Bos taurus Protein FAM3C (FAM3C)

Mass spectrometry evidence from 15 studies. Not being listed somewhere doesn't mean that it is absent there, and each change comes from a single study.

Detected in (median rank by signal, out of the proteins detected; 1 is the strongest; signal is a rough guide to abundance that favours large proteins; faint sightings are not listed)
* vitreous humor  rank 86 of 1200 (1 study)
* myoblasts  rank 940 of 4800 (1 study)
* testis  rank 990 of 4400 (1 study)
* cumulus cells  rank 900 of 2100 (1 study)
* submandibular gland  rank 1200 of 3100 (1 study)
* MDBK cells  rank 1200 of 3100 (1 study)
* MDBK cells (Bos taurus with Caprine alphaherpesvirus 1)  rank 1200 of 3100 (1 study)
* embryo  rank 900 of 1700 (1 study)
* rumen epithelium  rank 1300 of 3000 (1 study)
* endometrial epithelial cells  rank 1000 of 1700 (1 study)
* granulosa cells  rank 1700 of 4100 (1 study)
* sperm  rank 1200 of 1700 (1 study)
* kidney  rank 2300 of 5200 (1 study)
* anterior pituitary  rank 2000 of 3800 (1 study)
* arcuate nucleus  rank 2900 of 4300 (1 study)

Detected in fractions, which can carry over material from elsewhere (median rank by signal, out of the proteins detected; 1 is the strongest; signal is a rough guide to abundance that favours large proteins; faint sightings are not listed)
* rod outer segments, membranes  rank 390 of 2900 (1 study)

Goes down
* pools of 4 in vivo-developed embryos from Holstein donor cows; blastocyst vs 8-12 cell stage: 4.3x (n=4)